== Cer 16:1;O2/18:0 ==

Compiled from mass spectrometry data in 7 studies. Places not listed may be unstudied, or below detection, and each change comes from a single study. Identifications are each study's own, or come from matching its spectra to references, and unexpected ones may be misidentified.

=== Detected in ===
  blood plasma (Homo sapiens) — 2 studies
  feces (Homo sapiens) — 1 study
  dorsolateral prefrontal cortex (Homo sapiens) — 1 study
  heart (Mus musculus) — 1 study
  blood plasma (Mus musculus) — 1 study

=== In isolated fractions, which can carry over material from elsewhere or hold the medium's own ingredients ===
  corpus luteum, lipid droplets (Bos taurus) — 1 study
  skeletal muscle, mitochondria (Homo sapiens) — 1 study